# PARL, Presenilin-associated rhomboid-like protein, mitochondrial in Sus scrofa

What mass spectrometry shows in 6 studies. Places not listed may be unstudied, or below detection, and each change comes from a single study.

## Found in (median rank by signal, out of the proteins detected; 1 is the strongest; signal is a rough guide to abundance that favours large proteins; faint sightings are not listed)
• anterior pituitary cells  no. 2200 of 6400 (1 study)
• pancreatic ductal organoids  no. 2600 of 8300 (1 study)
• longissimus dorsi muscle  no. 3400 of 5100 (1 study)
• liver  no. 3700 of 5600 (1 study)
• pancreas  no. 4200 of 6900 (1 study)
• lung  no. 4000 of 6100 (1 study)